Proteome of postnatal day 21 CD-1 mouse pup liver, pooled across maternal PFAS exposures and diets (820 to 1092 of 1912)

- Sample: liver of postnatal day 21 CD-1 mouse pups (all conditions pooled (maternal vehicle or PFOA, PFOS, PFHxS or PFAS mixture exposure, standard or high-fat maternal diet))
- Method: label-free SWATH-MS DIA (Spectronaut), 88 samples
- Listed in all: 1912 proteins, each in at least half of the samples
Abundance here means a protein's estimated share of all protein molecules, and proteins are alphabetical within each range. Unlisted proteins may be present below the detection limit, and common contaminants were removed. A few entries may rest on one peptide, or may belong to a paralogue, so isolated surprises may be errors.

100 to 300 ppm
gene,accession,protein name
Abcc6,Q9R1S7,ATP-binding cassette sub-family C member 6
Acaca,Q5SWU9,Acetyl-CoA carboxylase 1
Acad9,Q8JZN5,"Complex I assembly factor ACAD9, mitochondrial"
Acadsb,Q9DBL1,"Short/branched chain specific acyl-CoA dehydrogenase, mitochondrial"
Acbd5,Q5XG73,Acyl-CoA-binding domain-containing protein 5
Acot12,Q9DBK0,Acetyl-coenzyme A thioesterase
Acsm5,Q8BGA8,"Acyl-coenzyme A synthetase ACSM5, mitochondrial"
Acss2,Q9QXG4,"Acetyl-coenzyme A synthetase, cytoplasmic"
Adh4,Q9QYY9,All-trans-retinol dehydrogenase [NAD(+)] ADH4
Adhfe1,Q8R0N6,"Hydroxyacid-oxoacid transhydrogenase, mitochondrial"
Adi1,Q99JT9,Acireductone dioxygenase
Adrm1,Q9JKV1,Proteasomal ubiquitin receptor ADRM1
Afmid,Q8K4H1,Kynurenine formamidase
Agpat3,Q9D517,1-acyl-sn-glycerol-3-phosphate acyltransferase gamma
Ahsa1,Q8BK64,Activator of 90 kDa heat shock protein ATPase homolog 1
Ahsg,P29699,Alpha-2-HS-glycoprotein
Ak4,Q9WUR9,"Adenylate kinase 4, mitochondrial"
Akr1c13,Q8VC28,Aldo-keto reductase family 1 member C13
Alyref,O08583,THO complex subunit 4
Anxa2,P07356,Annexin A2
Anxa7,Q07076,Annexin A7
Ap1g1,P22892,AP-1 complex subunit gamma-1
Ap2b1,Q9DBG3,AP-2 complex subunit beta
Apeh,Q8R146,Acylamino-acid-releasing enzyme
Apoc3,P33622,Apolipoprotein C-III
Apoh,Q01339,Beta-2-glycoprotein 1
Apoo,Q9DCZ4,MICOS complex subunit Mic26
Apool,Q78IK4,MICOS complex subunit Mic27
Arcn1,Q5XJY5,Coatomer subunit delta
Arf5,P84084,ADP-ribosylation factor 5
Arpc3,Q9JM76,Actin-related protein 2/3 complex subunit 3
Arpc4,P59999,Actin-related protein 2/3 complex subunit 4
Asgr2,P24721,Asialoglycoprotein receptor 2
Atad3a,Q925I1,ATPase family AAA domain-containing protein 3A
Atic,Q9CWJ9,Bifunctional purine biosynthesis protein ATIC
Atp1b1,P14094,Sodium/potassium-transporting ATPase subunit beta-1
Atp2a2,O55143,Sarcoplasmic/endoplasmic reticulum calcium ATPase 2
Atp6v1a,P50516,V-type proton ATPase catalytic subunit A
Auh,Q9JLZ3,"Methylglutaconyl-CoA hydratase, mitochondrial"
Bcap31,Q61335,B-cell receptor-associated protein 31
Blvra,Q9CY64,Biliverdin reductase A
Bpnt1,Q9Z0S1,"3'(2'),5'-bisphosphate nucleotidase 1"
Btf3l4,Q9CQH7,Transcription factor BTF3 homolog 4
Cand1,Q6ZQ38,Cullin-associated NEDD8-dissociated protein 1
Capzb,P47757,F-actin-capping protein subunit beta
Ccs,Q9WU84,Copper chaperone for superoxide dismutase
Ces1f,Q91WU0,Carboxylesterase 1F
Chchd2,Q9D1L0,Coiled-coil-helix-coiled-coil-helix domain-containing protein 2
Cltb,Q6IRU5,Clathrin light chain B
Cmbl,Q8R1G2,Carboxymethylenebutenolidase homolog
Cnpy2,Q9QXT0,Protein canopy homolog 2
Col14a1,Q80X19,Collagen alpha-1(XIV) chain
Copb2,O55029,Coatomer subunit beta'
Cope,O89079,Coatomer subunit epsilon
Copz1,P61924,Coatomer subunit zeta-1
Coq6,Q8R1S0,"Ubiquinone biosynthesis monooxygenase COQ6, mitochondrial"
Coq8a,Q60936,"Atypical kinase COQ8A, mitochondrial"
Cox7a2,P48771,"Cytochrome c oxidase subunit 7A2, mitochondrial"
Cpq,Q9WVJ3,Carboxypeptidase Q
Cryzl2,Q3UNZ8,Quinone oxidoreductase-like protein 2
Cttn,Q60598,Src substrate cortactin
Cyp1a2,P00186,Cytochrome P450 1A2
Cyp2a12,P56593,Cytochrome P450 2A12
Cyp2d9,P11714,Cytochrome P450 2D9
Cyp3a25,O09158,Cytochrome P450 3A25
Ddah1,Q9CWS0,"N(G),N(G)-dimethylarginine dimethylaminohydrolase 1"
Dhcr24,Q8VCH6,Delta(24)-sterol reductase
Dhtkd1,A2ATU0,2-oxoadipate dehydrogenase complex component E1
Dhx9,O70133,ATP-dependent RNA helicase A
Dnaja3,Q99M87,"DnaJ homolog subfamily A member 3, mitochondrial"
Dnm1l,Q8K1M6,Dynamin-1-like protein
Dpyd,Q8CHR6,Dihydropyrimidine dehydrogenase [NADP(+)]
Ebp,P70245,"3-beta-hydroxysteroid-Delta(8),Delta(7)-isomerase"
Eci2,Q9WUR2,Enoyl-CoA delta isomerase 2
Eif2s2,Q99L45,Eukaryotic translation initiation factor 2 subunit 2
Eif3c,Q8R1B4,Eukaryotic translation initiation factor 3 subunit C
Eif3l,Q8QZY1,Eukaryotic translation initiation factor 3 subunit L
Eif4b,Q8BGD9,Eukaryotic translation initiation factor 4B
Eif6,O55135,Eukaryotic translation initiation factor 6
Elob,P62869,Elongin-B
Elovl2,Q9JLJ4,Very long chain fatty acid elongase 2
Entpd5,Q9WUZ9,Ectonucleoside triphosphate diphosphohydrolase 5
Erp44,Q9D1Q6,Endoplasmic reticulum resident protein 44
Etf1,Q8BWY3,Eukaryotic peptide chain release factor subunit 1
Ethe1,Q9DCM0,"Persulfide dioxygenase ETHE1, mitochondrial"
Faah,O08914,Fatty-acid amide hydrolase 1
Fahd1,Q8R0F8,"Oxaloacetate tautomerase FAHD1, mitochondrial"
Fahd2a,Q3TC72,"Oxaloacetate tautomerase Fahd2a, mitochondrial"
Farsb,Q9WUA2,Phenylalanine--tRNA ligase beta subunit
Fbl,P35550,rRNA 2'-O-methyltransferase fibrillarin
Fdps,Q920E5,Farnesyl pyrophosphate synthase
Fga,E9PV24,Fibrinogen alpha chain
Fis1,Q9CQ92,Mitochondrial fission 1 protein
Fkbp2,P45878,Peptidyl-prolyl cis-trans isomerase FKBP2
Fkbp3,Q62446,Peptidyl-prolyl cis-trans isomerase FKBP3
Fth1,P09528,Ferritin heavy chain
Fxyd1,Q9Z239,Phospholemman
G6pc1,P35576,Glucose-6-phosphatase catalytic subunit 1
Gamt,O35969,Guanidinoacetate N-methyltransferase
Gck,P52792,Hexokinase-4
Ggct,Q9D7X8,Gamma-glutamylcyclotransferase
Gjb1,P28230,Gap junction beta-1 protein
Gldc,Q91W43,"Glycine dehydrogenase (decarboxylating), mitochondrial"
Gnb2,P62880,Guanine nucleotide-binding protein G(I)/G(S)/G(T) subunit beta-2
Gne,Q91WG8,Bifunctional UDP-N-acetylglucosamine 2-epimerase/N-acetylmannosamine kinase
Gspt1,Q8R050,Eukaryotic peptide chain release factor GTP-binding subunit ERF3A
Gsr,P47791,"Glutathione reductase, mitochondrial"
Gstm2,P15626,Glutathione S-transferase Mu 2
Gstp3,F6RWR5,Glutathione S-transferase pi 3
Gstt3,Q99L20,Glutathione S-transferase theta-3
H1-1,P43275,Histone H1.1
H2-D1,P01899,"H-2 class I histocompatibility antigen, D-B alpha chain"
Hacd2,Q9D3B1,Very-long-chain (3R)-3-hydroxyacyl-CoA dehydratase 2
Hars1,Q61035,"Histidine--tRNA ligase, cytoplasmic"
Hint2,Q9D0S9,Adenosine 5'-monophosphoramidase HINT2
Hmgb2,P30681,High mobility group protein B2
Hnrnpa1,P49312,Heterogeneous nuclear ribonucleoprotein A1
Hnrnpd,Q60668,Heterogeneous nuclear ribonucleoprotein D0
Hnrnpl,Q8R081,Heterogeneous nuclear ribonucleoprotein L
Hsd17b6,Q9R092,17-beta-hydroxysteroid dehydrogenase type 6
Hsd3b2,P26149,3 beta-hydroxysteroid dehydrogenase/Delta 5-->4-isomerase type 2
Hsd3b5,Q61694,NADPH-dependent 3-keto-steroid reductase Hsd3b5
Hsdl2,Q2TPA8,Hydroxysteroid dehydrogenase-like protein 2
Hspa1b/Hspa1a,P17879,Heat shock 70 kDa protein 1B
Hspa4,Q61316,Heat shock 70 kDa protein 4
Iars1,Q8BU30,"Isoleucine--tRNA ligase, cytoplasmic"
Iars2,Q8BIJ6,"Isoleucine--tRNA ligase, mitochondrial"
Idh3a,Q9D6R2,"Isocitrate dehydrogenase [NAD] subunit alpha, mitochondrial"
Idi1,P58044,Isopentenyl-diphosphate Delta-isomerase 1
Ifitm3,Q9CQW9,Interferon-induced transmembrane protein 3
Impa1,O55023,Inositol monophosphatase 1
Iyd,Q9DCX8,Iodotyrosine deiodinase 1
Kars1,Q99MN1,Lysine--tRNA ligase
Keg1,Q9DCY0,Glycine N-acyltransferase-like protein Keg1
Kpnb1,P70168,Importin subunit beta-1
Kyat1,Q8BTY1,Kynurenine--oxoglutarate transaminase 1
Lman2,Q9DBH5,Vesicular integral-membrane protein VIP36
Lonp2,Q9DBN5,"Lon protease homolog 2, peroxisomal"
Lpcat3,Q91V01,Lysophospholipid acyltransferase 5
Lrpap1,P55302,Alpha-2-macroglobulin receptor-associated protein
Lum,P51885,Lumican
Mapk1,P63085,Mitogen-activated protein kinase 1
Mbl2,P41317,Mannose-binding protein C
Mcfd2,Q8K5B2,Multiple coagulation factor deficiency protein 2 homolog
Mesd,Q9ERE7,LRP chaperone MESD
Mettl7a1,Q8C6B0,"MCG20149, isoform CRA_a"
Mogs,Q80UM7,Mannosyl-oligosaccharide glucosidase
Mpdu1,Q9R0Q9,Mannose-P-dolichol utilization defect 1 protein
Mtch2,Q791V5,Mitochondrial carrier homolog 2
Mtx1,P47802,Metaxin-1
Naca,P70670,"Nascent polypeptide-associated complex subunit alpha, muscle-specific form"
Nampt,Q99KQ4,Nicotinamide phosphoribosyltransferase
Naprt,Q8CC86,Nicotinate phosphoribosyltransferase
Nars1,Q8BP47,"Asparagine--tRNA ligase, cytoplasmic"
Ndufa11,Q9D8B4,NADH dehydrogenase [ubiquinone] 1 alpha subcomplex subunit 11
Ndufa7,Q9Z1P6,NADH dehydrogenase [ubiquinone] 1 alpha subcomplex subunit 7
Ndufa8,Q9DCJ5,NADH dehydrogenase [ubiquinone] 1 alpha subcomplex subunit 8
Ndufb10,Q9DCS9,NADH dehydrogenase [ubiquinone] 1 beta subcomplex subunit 10
Ndufb11,O09111,"NADH dehydrogenase [ubiquinone] 1 beta subcomplex subunit 11, mitochondrial"
Ndufb4,Q9CQC7,NADH dehydrogenase [ubiquinone] 1 beta subcomplex subunit 4
Ndufs5,Q99LY9,NADH dehydrogenase [ubiquinone] iron-sulfur protein 5
Ndufs7,Q9DC70,"NADH dehydrogenase [ubiquinone] iron-sulfur protein 7, mitochondrial"
Nedd8,P29595,Ubiquitin-like protein NEDD8
Nfs1,Q9Z1J3,Cysteine desulfurase
Nfu1,Q9QZ23,"NFU1 iron-sulfur cluster scaffold homolog, mitochondrial"
Npc2,Q9Z0J0,NPC intracellular cholesterol transporter 2
Nsfl1c,Q9CZ44,NSFL1 cofactor p47
Oat,P29758,"Ornithine aminotransferase, mitochondrial"
Ociad1,Q9CRD0,OCIA domain-containing protein 1
Pcbp2,Q61990,Poly(rC)-binding protein 2
Pdlim5,Q8CI51,PDZ and LIM domain protein 5
Pepd,Q11136,Xaa-Pro dipeptidase
Plg,P20918,Plasminogen
Pm20d1,Q8C165,N-fatty-acyl-amino acid synthase/hydrolase PM20D1
Pmvk,Q9D1G2,Phosphomevalonate kinase
Ppcs,Q8VDG5,Phosphopantothenate--cysteine ligase
Ppp2cb/Ppp2ca,P62715,Serine/threonine-protein phosphatase 2A catalytic subunit beta isoform
Prep,Q9QUR6,Prolyl endopeptidase
Prodh,Q9WU79,"Proline dehydrogenase 1, mitochondrial"
Prodh2,Q8VCZ9,Hydroxyproline dehydrogenase
Prps1,Q9D7G0,Ribose-phosphate pyrophosphokinase 1
Psmb3,Q9R1P1,Proteasome subunit beta type-3
Psmb5,O55234,Proteasome subunit beta type-5
Psmb7,P70195,Proteasome subunit beta type-7
Psmc1,P62192,26S proteasome regulatory subunit 4
Psmc4,P54775,26S proteasome regulatory subunit 6B
Psmc6,P62334,26S proteasome regulatory subunit 10B
Psmd11,Q8BG32,26S proteasome non-ATPase regulatory subunit 11
Psmd3,P14685,26S proteasome non-ATPase regulatory subunit 3
Psmd6,Q99JI4,26S proteasome non-ATPase regulatory subunit 6
Psmd8,Q9CX56,26S proteasome non-ATPase regulatory subunit 8
Psme2,P97372,Proteasome activator complex subunit 2
Ptbp1,P17225,Polypyrimidine tract-binding protein 1
Ptgr2,Q8VDQ1,Prostaglandin reductase 2
Ptgr3,Q8BGC4,Prostaglandin reductase-3
Pygb,Q8CI94,"Glycogen phosphorylase, brain form"
Rab10,P61027,Ras-related protein Rab-10
Rab18,P35293,Ras-related protein Rab-18
Rab1a,P62821,Ras-related protein Rab-1A
Rab2a,P53994,Ras-related protein Rab-2A
Rab5c,P35278,Ras-related protein Rab-5C
Ralb,Q9JIW9,Ras-related protein Ral-B
Ranbp1,P34022,Ran-specific GTPase-activating protein
Rars1,Q9D0I9,"Arginine--tRNA ligase, cytoplasmic"
Rmdn3,Q3UJU9,Regulator of microtubule dynamics protein 3
Rpl10,Q6ZWV3,Large ribosomal subunit protein uL16
Rpl3,P27659,Large ribosomal subunit protein uL3
Rpl32,P62911,Large ribosomal subunit protein eL32
Rpl36a,P83882,Large ribosomal subunit protein eL42
Rps10,P63325,Small ribosomal subunit protein eS10
Rps23,P62267,Small ribosomal subunit protein uS12
Rps24,P62849,Small ribosomal subunit protein eS24
Samm50,Q8BGH2,Sorting and assembly machinery component 50 homolog
Sarnp,Q9D1J3,SAP domain-containing ribonucleoprotein
Sars1,P26638,"Serine--tRNA ligase, cytoplasmic"
Sbds,P70122,Ribosome maturation protein SBDS
Scd1,P13516,Acyl-CoA desaturase 1
Scly,Q9JLI6,Selenocysteine lyase
Sds,Q8VBT2,L-serine dehydratase/L-threonine deaminase
Sec61a1,P61620,Protein transport protein Sec61 subunit alpha isoform 1
Serpinh1,P19324,Serpin H1
Slc16a1,P53986,Monocarboxylate transporter 1
Slc22a27,Q76M72,Solute carrier family 22 member 27
Slc25a4,P48962,ADP/ATP translocase 1
Slc25a42,Q8R0Y8,Mitochondrial coenzyme A transporter SLC25A42
Slc29a1,Q9JIM1,Equilibrative nucleoside transporter 1
Slc2a2,P14246,"Solute carrier family 2, facilitated glucose transporter member 2"
Slc37a4,A0A1L1SUI3,"Solute carrier family 37 (glucose-6-phosphate transporter), member 4"
Snrnp70,Q62376,U1 small nuclear ribonucleoprotein 70 kDa
Spryd4,Q91WK1,SPRY domain-containing protein 4
Sqor,Q9R112,"Sulfide:quinone oxidoreductase, mitochondrial"
Sri,Q6P069,Sorcin
Srsf1,Q6PDM2,Serine/arginine-rich splicing factor 1
Srsf3,P84104,Serine/arginine-rich splicing factor 3
Srsf6,Q3TWW8,Serine/arginine-rich splicing factor 6
Ssb,P32067,Lupus La protein homolog
Ssr4,Q62186,Translocon-associated protein subunit delta
Steap4,Q923B6,Metalloreductase STEAP4
Sub1,P11031,Activated RNA polymerase II transcriptional coactivator p15
Sult2a1,P52843,Sulfotransferase 2A1
Syncrip,Q7TMK9,Heterogeneous nuclear ribonucleoprotein Q
Tars1,Q9D0R2,"Threonine--tRNA ligase 1, cytoplasmic"
Tdo2,P48776,"Tryptophan 2,3-dioxygenase"
Tfam,P40630,"Transcription factor A, mitochondrial"
Thrsp,Q62264,Thyroid hormone-inducible hepatic protein
Timm44,O35857,Mitochondrial import inner membrane translocase subunit TIM44
Tln1,P26039,Talin-1
Tmed10,Q9D1D4,Transmembrane emp24 domain-containing protein 10
Tnks1bp1,P58871,182 kDa tankyrase-1-binding protein
Tomm22,Q9CPQ3,Mitochondrial import receptor subunit TOM22 homolog
Tomm40,Q9QYA2,Mitochondrial import receptor subunit TOM40 homolog
Tomm70,Q9CZW5,Mitochondrial import receptor subunit TOM70
Tor1a,Q9ER39,Torsin-1A
Trim28,Q62318,Transcription intermediary factor 1-beta
Ttn,A2ASS6,Titin
Txn2,P97493,"Thioredoxin, mitochondrial"
Txndc5,Q91W90,Thioredoxin domain-containing protein 5
Txnrd1,Q9JMH6,"Thioredoxin reductase 1, cytoplasmic"
Ube2d3/Ube2d2,P61079,Ubiquitin-conjugating enzyme E2 D3
Ufc1,Q9CR09,Ubiquitin-fold modifier-conjugating enzyme 1
Ugdh,O70475,UDP-glucose 6-dehydrogenase
Ugt1a6b,K9J7B2,UDP-glucuronosyltransferase
Ugt2b1,Q8R084,UDP-glucuronosyltransferase
Upb1,Q8VC97,Beta-ureidopropionase
Urad,Q283N4,2-oxo-4-hydroxy-4-carboxy-5-ureidoimidazoline decarboxylase
Uso1,Q9Z1Z0,General vesicular transport factor p115
Vapa,Q9WV55,Vesicle-associated membrane protein-associated protein A
Vapb,Q9QY76,Vesicle-associated membrane protein-associated protein B
Vtn,P29788,Vitronectin
Xylb,Q3TNA1,Xylulose kinase
Ybx1,P62960,Y-box-binding protein 1
Ywhah,P68510,14-3-3 protein eta
Ywhaq,P68254,14-3-3 protein theta